== Macaca fascicularis VIM – Vimentin [Q4R4X4] ==

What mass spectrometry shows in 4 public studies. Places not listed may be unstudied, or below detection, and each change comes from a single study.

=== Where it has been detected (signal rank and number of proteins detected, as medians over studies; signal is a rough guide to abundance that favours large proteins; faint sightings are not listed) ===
spinal cord  no. 53 of 5200 (1 study)
cerebral cortex  no. 190 of 5300 (1 study)
liver  no. 300 of 4300 (1 study)
sperm  no. 210 of 1500 (1 study)

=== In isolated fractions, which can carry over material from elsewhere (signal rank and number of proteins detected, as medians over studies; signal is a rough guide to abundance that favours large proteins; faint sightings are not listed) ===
cerebral cortex, synaptosomes  no. 250 of 7900 (1 study)